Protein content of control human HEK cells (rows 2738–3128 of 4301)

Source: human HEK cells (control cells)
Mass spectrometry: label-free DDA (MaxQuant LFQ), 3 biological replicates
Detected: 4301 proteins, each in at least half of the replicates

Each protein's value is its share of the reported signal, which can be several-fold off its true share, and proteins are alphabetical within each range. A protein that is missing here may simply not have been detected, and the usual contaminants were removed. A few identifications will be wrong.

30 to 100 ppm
AAR2 (Protein AAR2 homolog)
AARSD1 (Alanyl-tRNA editing protein Aarsd1)
AATF (Protein AATF)
ACOT8 (Acyl-coenzyme A thioesterase 8)
ACSF2 (Medium-chain acyl-CoA ligase ACSF2, mitochondrial)
ACSL1 (Long-chain-fatty-acid--CoA ligase 1)
ADA (Adenosine deaminase)
AKAP8L (A-kinase anchor protein 8-like)
AMPD2 (AMP deaminase 2)
ANAPC4 (Anaphase-promoting complex subunit 4)
ANAPC5 (Anaphase-promoting complex subunit 5)
ANGEL2 (Protein angel homolog 2)
ANKLE2 (Ankyrin repeat and LEM domain-containing protein 2)
ANKRD17 (Ankyrin repeat domain-containing protein 17)
ANLN (Anillin)
ANXA1 (Annexin A1)
APLP2 (Amyloid beta precursor like protein 2)
APPL1 (DCC-interacting protein 13-alpha)
AQR (RNA helicase aquarius)
ARFIP1 (Arfaptin-1)
ARHGEF1 (Rho guanine nucleotide exchange factor 1)
ARHGEF2 (Rho guanine nucleotide exchange factor 2)
ARHGEF7 (Rho guanine nucleotide exchange factor 7)
ARID4B (AT-rich interactive domain-containing protein 4B)
ARIH2 (E3 ubiquitin-protein ligase ARIH2)
ARL2 (ADP-ribosylation factor-like protein 2)
ARL2BP (ADP-ribosylation factor-like protein 2-binding protein)
ASMTL (Probable bifunctional dTTP/UTP pyrophosphatase/methyltransferase protein)
ATP6V1D (V-type proton ATPase subunit D)
ATP6V1F (V-type proton ATPase subunit F)
ATPAF2 (ATP synthase mitochondrial F1 complex assembly factor 2)
ATXN7L3B (Ataxin-7-like protein 3B)
AURKB (Aurora kinase B)
BABAM1 (BRISC and BRCA1-A complex member 1)
BAZ1B (Tyrosine-protein kinase BAZ1B)
BLOC1S2 (Biogenesis of lysosome-related organelles complex 1 subunit 2)
BMI1/PCGF2 (Polycomb complex protein BMI-1)
BOD1L1 (Biorientation of chromosomes in cell division protein 1-like 1)
BPNT2 (Golgi-resident adenosine 3',5'-bisphosphate 3'-phosphatase)
BRAT1 (Integrator complex assembly factor BRAT1)
BSDC1 (BSD domain-containing protein 1)
C8orf82 (UPF0598 protein C8orf82)
CAMK2D (Calcium/calmodulin-dependent protein kinase type II subunit delta)
CBFB (Core-binding factor subunit beta)
CCDC25 (Coiled-coil domain-containing protein 25)
CCNK (Cyclin-K)
CD2AP (CD2-associated protein)
CD55 (Complement decay-accelerating factor)
CDC23 (Cell division cycle protein 23 homolog)
CDC42BPB (Serine/threonine-protein kinase MRCK beta)
CDK5 (Cyclin-dependent kinase 5)
CDK9 (Cyclin-dependent kinase 9)
CDKAL1 (Threonylcarbamoyladenosine tRNA methylthiotransferase)
CENPV (Centromere protein V)
CEP170 (Centrosomal protein of 170 kDa)
CEP43 (Centrosomal protein 43)
CGGBP1 (CGG triplet repeat-binding protein 1)
CHD8 (Chromodomain-helicase-DNA-binding protein 8)
CMTR1 (Cap-specific mRNA (nucleoside-2'-O-)-methyltransferase 1)
CNN2 (Calponin-2)
CNOT2 (CCR4-NOT transcription complex subunit 2)
COA1 (Cytochrome c oxidase assembly factor 1 homolog)
COMMD3 (COMM domain-containing protein 3)
COQ5 (2-methoxy-6-polyprenyl-1,4-benzoquinol methylase, mitochondrial)
COQ6 (Ubiquinone biosynthesis monooxygenase COQ6, mitochondrial)
CPD (Carboxypeptidase D)
CRAT (Carnitine O-acetyltransferase)
CRELD2 (Protein disulfide isomerase CRELD2)
CSNK1A1/CSNK1A1L (Casein kinase I isoform alpha)
CSRP1 (Cysteine and glycine-rich protein 1)
CTNNB1 (Catenin beta-1)
CTPS2 (CTP synthase 2)
CUTC (Copper homeostasis protein cutC homolog)
CWC22 (Pre-mRNA-splicing factor CWC22 homolog)
DCAF13 (DDB1- and CUL4-associated factor 13)
DCK (Deoxycytidine kinase)
DCP1A (mRNA-decapping enzyme 1A)
DDB2 (DNA damage-binding protein 2)
DDI2 (Protein DDI1 homolog 2)
DDX27 (Probable ATP-dependent RNA helicase DDX27)
DDX41 (Probable ATP-dependent RNA helicase DDX41)
DDX49 (Probable ATP-dependent RNA helicase DDX49)
DEGS1 (Sphingolipid delta(4)-desaturase DES1)
DHPS (Deoxyhypusine synthase)
DNAJC5 (DnaJ homolog subfamily C member 5)
DNM1 (Dynamin-1)
DNPEP (Aspartyl aminopeptidase)
DOCK11 (Dedicator of cytokinesis protein 11)
DPH5 (Diphthine methyl ester synthase)
DTD1 (D-aminoacyl-tRNA deacylase 1)
DUS3L (tRNA-dihydrouridine(47) synthase [NAD(P)(+)]-like)
DUSP12 (Dual specificity protein phosphatase 12)
ECHDC1 (Ethylmalonyl-CoA decarboxylase)
EFHD2 (EF-hand domain-containing protein D2)
EFL1 (Elongation factor-like GTPase 1)
ENO2 (Gamma-enolase)
EPDR1 (Mammalian ependymin-related protein 1)
ERLEC1 (Endoplasmic reticulum lectin 1)
ERO1B (ERO1-like protein beta)
ETFDH (Electron transfer flavoprotein-ubiquinone oxidoreductase, mitochondrial)
EXD2 (Exonuclease 3'-5' domain-containing protein 2)
EXOC2 (Exocyst complex component 2)
EXOC6B (Exocyst complex component 6B)
EXOC8 (Exocyst complex component 8)
EXOSC1 (Exosome complex component CSL4)
F11R (Junctional adhesion molecule A)
F8A1 (40-kDa huntingtin-associated protein)
FBXL18 (F-box/LRR-repeat protein 18)
FKBP14 (Peptidyl-prolyl cis-trans isomerase FKBP14)
FKBP7 (Peptidyl-prolyl cis-trans isomerase FKBP7)
FLAD1 (FAD synthase)
FLII (Protein flightless-1 homolog)
FLOT1 (Flotillin-1)
FMR1 (Fragile X messenger ribonucleoprotein 1)
FOXRED1 (FAD-dependent oxidoreductase domain-containing protein 1)
FRYL (Protein furry homolog-like)
FXR2 (RNA-binding protein FXR2)
GABARAP/GABARAPL1 (Gamma-aminobutyric acid receptor-associated protein)
GABPA (GA-binding protein alpha chain)
GALNT2 (Polypeptide N-acetylgalactosaminyltransferase 2)
GATD1 (Glutamine amidotransferase-like class 1 domain-containing protein 1)
GBF1 (Golgi-specific brefeldin A-resistance guanine nucleotide exchange factor 1)
GDE1 (Glycerophosphodiester phosphodiesterase 1)
GEMIN2 (Gem-associated protein 2)
GEMIN7 (Gem-associated protein 7)
GFM2 (Ribosome-releasing factor 2, mitochondrial)
GID8 (Glucose-induced degradation protein 8 homolog)
GLYR1 (Cytokine-like nuclear factor N-PAC)
GMPR2 (GMP reductase 2)
GNA13 (Guanine nucleotide-binding protein subunit alpha-13)
GOLGA3 (Golgin subfamily A member 3)
GOLM1 (Golgi membrane protein 1)
GPATCH4 (G patch domain-containing protein 4)
GPN1 (GPN-loop GTPase 1)
GPR89B/GPR89A (Golgi pH regulator B)
GRIPAP1 (GRIP1-associated protein 1)
GSTT2B/GSTT2 (Glutathione S-transferase theta-2B)
GTF2H2C/GTF2H2 (General transcription factor IIH subunit 2-like protein)
GTPBP10 (GTP-binding protein 10)
GTPBP3 (5-taurinomethyluridine-[tRNA] synthase subunit GTPB3, mitochondrial)
GUF1 (Translation factor GUF1, mitochondrial)
GXYLT1 (Glucoside xylosyltransferase 1)
H1-0 (Histone H1.0)
HARS2 (Histidine--tRNA ligase, mitochondrial)
HBS1L (HBS1-like protein)
HDHD2 (Haloacid dehalogenase-like hydrolase domain-containing protein 2)
HIP1 (Huntingtin-interacting protein 1)
HIP1R (Huntingtin-interacting protein 1-related protein)
HLTF (Helicase-like transcription factor)
HS1BP3 (HCLS1-binding protein 3)
HSDL1 (Inactive hydroxysteroid dehydrogenase-like protein 1)
HTATIP2 (Protein HTATIP2)
IFIT5 (Interferon-induced protein with tetratricopeptide repeats 5)
IFRD1 (Interferon-related developmental regulator 1)
IGBP1 (Immunoglobulin-binding protein 1)
IGF1R (Insulin-like growth factor 1 receptor)
IK (Protein Red)
ILK (Scaffold protein ILK)
INF2 (Inverted formin-2)
INTS10 (Integrator complex subunit 10)
INTS13 (Integrator complex subunit 13)
INTS14 (Integrator complex subunit 14)
ITGA2 (Integrin alpha-2)
ITPR3 (Inositol 1,4,5-trisphosphate-gated calcium channel ITPR3)
JAM3 (Junctional adhesion molecule C)
KIFBP (KIF-binding protein)
KNTC1 (Kinetochore-associated protein 1)
LAMTOR2 (Ragulator complex protein LAMTOR2)
LARP4 (La-related protein 4)
LARP7 (La-related protein 7)
LMAN2L (VIP36-like protein)
LMO7 (LIM domain only protein 7)
LNPEP (Leucyl-cystinyl aminopeptidase)
LPCAT3 (Lysophospholipid acyltransferase 5)
LPCAT4 (Lysophospholipid acyltransferase LPCAT4)
LRRFIP1 (Leucine-rich repeat flightless-interacting protein 1)
LSM1 (U6 snRNA-associated Sm-like protein LSm1)
LSM14A (Protein LSM14 homolog A)
LYN (Tyrosine-protein kinase Lyn)
LYPLAL1 (Lysophospholipase-like protein 1)
LZTFL1 (Leucine zipper transcription factor-like protein 1)
MAGED2 (Melanoma-associated antigen D2)
MAP2K3 (Dual specificity mitogen-activated protein kinase kinase 3)
MAP2K6 (Dual specificity mitogen-activated protein kinase kinase 6)
MAPK14 (Mitogen-activated protein kinase 14)
MAPKAPK3 (MAP kinase-activated protein kinase 3)
MBOAT7 (Membrane-bound acylglycerophosphatidylinositol O-acyltransferase MBOAT7)
MDN1 (Midasin)
MIA2 (Melanoma inhibitory activity protein 2)
MRGBP (MRG/MORF4L-binding protein)
MRPL42 (Large ribosomal subunit protein mL42)
MRPL51 (Large ribosomal subunit protein mL51)
MRPS11 (Small ribosomal subunit protein uS11m)
MSH3 (DNA mismatch repair protein Msh3)
MSI1 (RNA-binding protein Musashi homolog 1)
MT1X (Metallothionein-1X)
MTARC2 (Mitochondrial amidoxime reducing component 2)
MTFP1 (Mitochondrial fission process protein 1)
MTHFS (5-formyltetrahydrofolate cyclo-ligase)
MTOR (Serine/threonine-protein kinase mTOR)
NAA20 (N-alpha-acetyltransferase 20)
NCAPD3 (Condensin-2 complex subunit D3)
NCAPG2 (Condensin-2 complex subunit G2)
NCEH1 (Neutral cholesterol ester hydrolase 1)
NCOR1 (Nuclear receptor corepressor 1)
NDUFA3 (NADH dehydrogenase [ubiquinone] 1 alpha subcomplex subunit 3)
NDUFAF7 (Protein arginine methyltransferase NDUFAF7, mitochondrial)
NFKB2 (Nuclear factor NF-kappa-B p100 subunit)
NIBAN2 (Protein Niban 2)
NLE1 (Notchless protein homolog 1)
NME3 (Nucleoside diphosphate kinase 3)
NOL10 (Nucleolar protein 10)
NRAS (GTPase NRas)
NSUN4 (5-cytosine rRNA methyltransferase NSUN4)
NT5C2 (Cytosolic purine 5'-nucleotidase)
NT5C3A (Cytosolic 5'-nucleotidase 3A)
NUDT9 (ADP-ribose pyrophosphatase, mitochondrial)
NUFIP2 (FMR1-interacting protein NUFIP2)
NUP107 (Nuclear pore complex protein Nup107)
NUP153 (Nuclear pore complex protein Nup153)
NUP85 (Nuclear pore complex protein Nup85)
OCIAD2 (OCIA domain-containing protein 2)
ORC4 (Origin recognition complex subunit 4)
OS9 (Protein OS-9)
OSBPL8 (Oxysterol-binding protein-related protein 8)
OSBPL9 (Oxysterol-binding protein-related protein 9)
PACSIN3 (Protein kinase C and casein kinase substrate in neurons protein 3)
PAK1 (Serine/threonine-protein kinase PAK 1)
PAK1IP1 (p21-activated protein kinase-interacting protein 1)
PBRM1 (Protein polybromo-1)
PCCB (Propionyl-CoA carboxylase beta chain, mitochondrial)
PCK2 (Phosphoenolpyruvate carboxykinase [GTP], mitochondrial)
PCLAF (PCNA-associated factor)
PDCL3 (Phosducin-like protein 3)
PDLIM5 (PDZ and LIM domain protein 5)
PDPR (Pyruvate dehydrogenase phosphatase regulatory subunit, mitochondrial)
PDXP (Chronophin)
PFDN4 (Prefoldin subunit 4)
PHF10 (PHD finger protein 10)
PHF3 (PHD finger protein 3)
PI4K2A (Phosphatidylinositol 4-kinase type 2-alpha)
PIGK (GPI-anchor transamidase)
PIGU (GPI-anchor transamidase component PIGU)
PIH1D1 (PIH1 domain-containing protein 1)
PLA2G4A (Cytosolic phospholipase A2)
PNO1 (RNA-binding protein PNO1)
POGLUT1 (Protein O-glucosyltransferase 1)
POLA1 (DNA polymerase alpha catalytic subunit)
POLE (DNA polymerase epsilon catalytic subunit A)
POLR1E (DNA-directed RNA polymerase I subunit RPA49)
POLR2J/POLR2J3/POLR2J2 (DNA-directed RNA polymerase II subunit RPB11-a)
POLR3A (DNA-directed RNA polymerase III subunit RPC1)
PPCS (Phosphopantothenate--cysteine ligase)
PPIL3 (Peptidyl-prolyl cis-trans isomerase-like 3)
PPP4R3B (Serine/threonine-protein phosphatase 4 regulatory subunit 3B)
PPP6R1 (Serine/threonine-protein phosphatase 6 regulatory subunit 1)
PREPL (Prolyl endopeptidase-like)
PRKAA1 (5'-AMP-activated protein kinase catalytic subunit alpha-1)
PRKAG1 (5'-AMP-activated protein kinase subunit gamma-1)
PRKRA (Interferon-inducible double-stranded RNA-dependent protein kinase activator A)
PTGR3 (Prostaglandin reductase 3)
PTPMT1 (Phosphatidylglycerophosphatase and protein-tyrosine phosphatase 1)
PTPRF (Receptor-type tyrosine-protein phosphatase F)
PWP2 (Periodic tryptophan protein 2 homolog)
PYM1 (Partner of Y14 and mago)
QPRT (Nicotinate-nucleotide pyrophosphorylase [carboxylating])
QTRT1 (Queuine tRNA-ribosyltransferase catalytic subunit 1)
RAB13 (Ras-related protein Rab-13)
RAB18 (Ras-related protein Rab-18)
RAB3D (Ras-related protein Rab-3D)
RAB3GAP1 (Rab3 GTPase-activating protein catalytic subunit)
RAB8B (Ras-related protein Rab-8B)
RABEP1 (Rab GTPase-binding effector protein 1)
RABL3 (Rab-like protein 3)
RAP1GDS1 (Rap1 GTPase-GDP dissociation stimulator 1)
RBBP6 (E3 ubiquitin-protein ligase RBBP6)
RBBP9 (Serine hydrolase RBBP9)
RBM19 (Probable RNA-binding protein 19)
RBM33 (RNA-binding protein 33)
RBPJ (Recombining binding protein suppressor of hairless)
RCOR1 (REST corepressor 1)
RDH13 (Retinol dehydrogenase 13)
RETREG3 (Reticulophagy regulator 3)
RFC1 (Replication factor C subunit 1)
RGPD3/RGPD4 (RanBP2-like and GRIP domain-containing protein 3)
RGS10 (Regulator of G-protein signaling 10)
RHEB (GTP-binding protein Rheb)
RIMOC1 (RAB7A-interacting MON1-CCZ1 complex subunit 1)
RNMT (mRNA cap guanine-N(7) methyltransferase)
ROCK2 (Rho-associated protein kinase 2)
RPAP1 (RNA polymerase II-associated protein 1)
RPUSD2 (Pseudouridylate synthase RPUSD2)
RRAGA/RRAGB (Ras-related GTP-binding protein A)
RRAS2 (Ras-related protein R-Ras2)
RRP8 (Ribosomal RNA-processing protein 8)
RTF2 (Replication termination factor 2)
RWDD1 (RWD domain-containing protein 1)
SAMD9L (Sterile alpha motif domain-containing protein 9-like)
SAP30 (Histone deacetylase complex subunit SAP30)
SCO2 (Protein SCO2 homolog, mitochondrial)
SDAD1 (Protein SDA1 homolog)
SDCBP (Syntenin-1)
SDF2 (Stromal cell-derived factor 2)
SELENBP1 (Methanethiol oxidase)
SGTB (Small glutamine-rich tetratricopeptide repeat-containing protein beta)
SHMT1 (Serine hydroxymethyltransferase, cytosolic)
SINHCAF (SIN3-HDAC complex-associated factor)
SKIC2 (Superkiller complex protein 2)
SLC12A2 (Solute carrier family 12 member 2)
SLC25A17 (Peroxisomal membrane protein PMP34)
SLC27A4 (Long-chain fatty acid transport protein 4)
SLC39A14 (Metal cation symporter ZIP14)
SLC44A1 (Choline transporter-like protein 1)
SLC4A1AP (Kanadaptin)
SMAD4 (Mothers against decapentaplegic homolog 4)
SMCHD1 (Structural maintenance of chromosomes flexible hinge domain-containing protein 1)
SPTBN2 (Spectrin beta chain, non-erythrocytic 2)
SPTLC2 (Serine palmitoyltransferase 2)
SSRP1 (FACT complex subunit SSRP1)
STK24 (Serine/threonine-protein kinase 24)
STRN4 (Striatin-4)
STX12 (Syntaxin-12)
STXBP1 (Syntaxin-binding protein 1)
SWAP70 (Switch-associated protein 70)
SYNJ2BP (Synaptojanin-2-binding protein)
TACC3 (Transforming acidic coiled-coil-containing protein 3)
TBCD (Tubulin-specific chaperone D)
TERF2IP (Telomeric repeat-binding factor 2-interacting protein 1)
TES (Testin)
TEX10 (Testis-expressed protein 10)
TFCP2 (Alpha-globin transcription factor CP2)
THEM6 (Protein THEM6)
THUMPD1 (THUMP domain-containing protein 1)
THUMPD3 (tRNA (guanine(6)-N(2))-methyltransferase THUMP3)
TIMM10B (Mitochondrial import inner membrane translocase subunit Tim10 B)
TJP1 (Tight junction protein 1)
TLE1 (Transducin-like enhancer protein 1)
TMEM223 (Transmembrane protein 223)
TMEM30A (Cell cycle control protein 50A)
TMEM41A (Transmembrane protein 41A)
TMEM65 (Transmembrane protein 65)
TMT1B (Thiol S-methyltransferase TMT1B)
TNPO2 (Transportin-2)
TOP2A (DNA topoisomerase 2-alpha)
TOR3A (Torsin-3A)
TP53 (Cellular tumor antigen p53)
TP53BP1 (TP53-binding protein 1)
TRIAP1 (TP53-regulated inhibitor of apoptosis 1)
TRMT1L (tRNA (guanine(27)-N(2))-dimethyltransferase)
TSG101 (Tumor susceptibility gene 101 protein)
TTC19 (Tetratricopeptide repeat protein 19, mitochondrial)
TUBGCP4 (Gamma-tubulin complex component 4)
UBE2G1 (Ubiquitin-conjugating enzyme E2 G1)
UBE3A (Ubiquitin-protein ligase E3A)
UBE4A (Ubiquitin conjugation factor E4 A)
UBL7 (Ubiquitin-like protein 7)
UBR4 (E3 ubiquitin-protein ligase UBR4)
UBR5 (E3 ubiquitin-protein ligase UBR5)
UHRF1 (E3 ubiquitin-protein ligase UHRF1)
UNC119B (Protein unc-119 homolog B)
UPF3B (Regulator of nonsense transcripts 3B)
USP22 (Ubiquitin carboxyl-terminal hydrolase 22)
USP48 (Ubiquitin carboxyl-terminal hydrolase 48)
USP8 (Ubiquitin carboxyl-terminal hydrolase 8)
UTP25 (U3 small nucleolar RNA-associated protein 25 homolog)
VAMP7 (Vesicle-associated membrane protein 7)
VASP (Vasodilator-stimulated phosphoprotein)
VIRMA (Protein virilizer homolog)
VPS28 (Vacuolar protein sorting-associated protein 28 homolog)
VPS33B (Vacuolar protein sorting-associated protein 33B)
WAC (WW domain-containing adapter protein with coiled-coil)
WASF1 (Actin-binding protein WASF1)
WDR18 (WD repeat-containing protein 18)
WDR33 (pre-mRNA 3' end processing protein WDR33)
WDR36 (WD repeat-containing protein 36)
WDR70 (WD repeat-containing protein 70)
WDR75 (WD repeat-containing protein 75)
WNK3 (Serine/threonine-protein kinase WNK3)
WRNIP1 (ATPase WRNIP1)
XPNPEP3 (Xaa-Pro aminopeptidase 3)
XRCC1 (DNA repair protein XRCC1)
YLPM1 (YLP motif-containing protein 1)
YME1L1 (ATP-dependent zinc metalloprotease YME1L1)
YTHDC1 (YTH domain-containing protein 1)
YTHDC2 (3'-5' RNA helicase YTHDC2)
YTHDF1 (YTH domain-containing family protein 1)
YY1 (Transcriptional repressor protein YY1)
ZFPL1 (Zinc finger protein-like 1)
ZMYM4 (Zinc finger MYM-type protein 4)
ZNF512 (Zinc finger protein 512)
ZNF703 (Zinc finger protein 703)